## Hydroxyacylglutathione hydrolase, mitochondrial (HAGH) in Macaca fascicularis

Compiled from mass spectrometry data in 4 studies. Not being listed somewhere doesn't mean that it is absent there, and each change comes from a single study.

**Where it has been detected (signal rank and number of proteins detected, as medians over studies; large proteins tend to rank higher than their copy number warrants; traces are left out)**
  spinal cord — rank 430 of 5200 (1 study)
  cerebral cortex — rank 510 of 5300 (1 study)
  liver — rank 720 of 4300 (1 study)
  sperm — rank 810 of 1500 (1 study)

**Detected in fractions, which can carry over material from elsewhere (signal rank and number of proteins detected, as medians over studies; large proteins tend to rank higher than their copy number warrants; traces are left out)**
  cerebral cortex, synaptosomes — rank 280 of 7900 (1 study)